RUBCN (Run domain Beclin-1-interacting and cysteine-rich domain-containing protein) in Homo sapiens

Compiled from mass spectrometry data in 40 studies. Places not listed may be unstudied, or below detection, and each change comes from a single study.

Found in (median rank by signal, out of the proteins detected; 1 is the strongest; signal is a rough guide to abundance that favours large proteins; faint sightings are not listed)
  head and neck squamous cell carcinoma tumor  rank 1200 of 9200 (1 study)
  NCI-H929 cells  rank 3700 of 8500 (1 study)
  LP-1 cells  rank 3700 of 8100 (1 study)
  OPM-2 cells  rank 4300 of 8100 (1 study)
  HMy2.C1R cells  rank 4400 of 7700 (1 study)
  Jurkat cells  rank 4400 of 7600 (2 studies, 3500 to 5300)
  JJN-3 cells  rank 4700 of 8400 (1 study)
  NALM-6 cells  rank 4700 of 8100 (1 study)
  THP-1 macrophages (Homo sapiens with Vaccinia virus)  rank 4500 of 7200 (1 study)
  THP-1 macrophages  rank 4500 of 7100 (1 study)
  K562 cells  rank 4900 of 8200 (2 studies, 4500 to 5300)
  D283 Med cells  rank 5300 of 9600 (1 study)
  iPSC-derived macrophages  rank 5300 of 9100 (1 study)
  LM2 cells  rank 4800 of 7400 (1 study)
  OCI-Ly1 cells  rank 5100 of 7900 (1 study)
  MM.1S cells  rank 5400 of 8300 (1 study)
  MDA-MB-231 cells  rank 6300 of 9400 (3 studies, 5900 to 6700)
  HEK293 cells  rank 7300 of 11000 (1 study)
  LS180 cells  rank 7600 of 11000 (1 study)

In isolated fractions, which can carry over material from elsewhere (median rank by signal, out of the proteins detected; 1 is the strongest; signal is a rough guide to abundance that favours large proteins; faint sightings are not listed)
  MCF-12F cells, mitochondria  rank 410 of 2100 (1 study)
  SiHa cells, cytoplasm  rank 450 of 2200 (1 study)
  C-33 A cells, cytoplasm  rank 640 of 2300 (1 study)
  K562 cells, lysosomal insoluble fraction  rank 1000 of 3600 (1 study)

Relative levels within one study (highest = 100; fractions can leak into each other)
  COG-LL-394h cells 100, 380 cells 82, Jurkat cells 70, Kasumi-10 cells 69, down to HPB-ALL cells 28

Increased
  IFN-beta deltaS13 10x vs mock — human A549 lung epithelial cells carrying an ISG15-promoter Renilla reporter (AIR cells) — 2× (n=3)
  Torin2 (24 h) vs DMSO — human HMC3 microglial cells — 2.6× (n=3)
  pitavastatin (24 h) vs DMSO — human K029A melanoma cells — 1.3× (n=3)
  pitavastatin (24 h) vs DMSO, in BRAF-inhibitor resistant cells — human K029A melanoma cells — 1.4× (n=3)
  palbociclib (24 h) vs DMSO — human MM.1S multiple myeloma cells — 1.3× (n=2)
  ZNF217 knockout vs wild type — human RC-K8 lymphoma cell clones — 1.7× (n=4)
  40 nM bis-HTE-dd-cGAMP for 18 h vs untreated — human THP-1 monocytic cells — 2.4× (n=4)
  heat-inactivated MVA (12 h) vs mock-infected (12 h) — PMA-differentiated human THP-1 macrophages — 1.8× (n=2)

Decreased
  EBV infection (2 days) vs uninfected — primary B cells isolated from human peripheral blood and cultured — 1.7× (n=3)
  EBV infection (4 days) vs uninfected — primary B cells isolated from human peripheral blood and cultured — 2.5× (n=3)
  EBV infection (7 days) vs uninfected — primary B cells isolated from human peripheral blood and cultured — 2.9× (n=3)
  EBV infection (14 days) vs uninfected — primary B cells isolated from human peripheral blood and cultured — 2.8× (n=3)
  EBV infection (28 days) vs uninfected — primary B cells isolated from human peripheral blood and cultured — 3× (n=3)
  chronic BRAF-inhibitor resistant vs parental, both DMSO-treated — human K029A melanoma cells — 1.6× (n=3)
  pitavastatin plus GGPP vs pitavastatin alone, in BRAF-inhibitor resistant cells — human K029A melanoma cells — 1.5× (n=3)
  ATP6V1E1 knockdown vs non-targeting control — lysosomes isolated by Lyso-IP from human K562 CRISPRi cells (total lysosomal extract) — 1.4× (n=3)
  imatinib-resistant ImR vs parental K562, both drug-free — human K562 chronic myeloid leukemia cells and their imatinib-resistant derivative ImR — 1.4× (n=4)
  long-term estrogen-deprived (LTED) cells in their own estrogen-free medium vs parental cells in normal medium — human MCF7 breast cancer cells — 1.7× (n=3)
  RMC-7977 (168 h) vs DMSO — human PANC-1 pancreatic cancer cells — 2.8× (n=3)
  differentiation for 10 days vs undifferentiated, wild type — human SH-SY5Y neuroblastoma cells — 1.9× (n=3)

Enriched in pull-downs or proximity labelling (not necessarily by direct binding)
  TurboID-TMEM192 vs cytosolic TurboID-NES, both after starvation and replenishment — streptavidin pull-downs of biotinylated proteins from human Flp-In T-REx 293 cells expressing TurboID fusions — quantified only in TMEM192 replenished (n=3)
  lysosomal APEX2 (LAMP1) vs cytosolic APEX2 (NES) — streptavidin pull-downs of APEX2-biotinylated proteins from human HEK293T cells — 5.8× (n=3)
  late endosome/lysosome APEX2 (LAMTOR1) vs cytosolic APEX2 (NES) — streptavidin pull-downs of APEX2-biotinylated proteins from human HEK293T cells — 16× (n=3)
  Kv1.3-TurboID fusion pull-down vs non-TurboID control pull-down — streptavidin pull-downs of biotinylated proteins from human Jurkat T cells — quantified only in Kv1.3-TurboID (n=3)

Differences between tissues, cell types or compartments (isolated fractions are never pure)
  nucleus vs cytosol, resting cells — Homo sapiens CD4+ T cells — 1.6× higher (n=3)

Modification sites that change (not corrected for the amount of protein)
  S197 phosphorylation (Q92622): 30 min anti-IgM stimulation vs unstimulated, both with DMSO solvent — human BL-2 Burkitt lymphoma cells — 1.7× lower (n=2)
  S197 phosphorylation (Q92622): copanlisib plus subasumstat (24 h) vs vehicle control (24 h) — human pancreatic ductal adenocarcinoma cells — 1.9× higher (n=3)
  S266 phosphorylation (Q92622): copanlisib (24 h) vs vehicle control (24 h) — human pancreatic ductal adenocarcinoma cells — 2.6× lower (n=3)
  S266 phosphorylation (Q92622): copanlisib plus subasumstat (24 h) vs vehicle control (24 h) — human pancreatic ductal adenocarcinoma cells — 2.2× lower (n=3)
  S413 and/or S416 phosphorylation (Q92622): CT45 siRNA vs control siRNA, untreated — human 59M ovarian cancer cells — 1.8× higher (n=4)
  S562 phosphorylation (Q92622): 10% serum (10 min) vs untreated — human cardiac myocytes (HCM) in culture — 1.9× higher (n=4)
  S562 phosphorylation (Q92622): 10% serum (10 min) vs untreated — human HaCaT cells — 6.5× higher (n=4)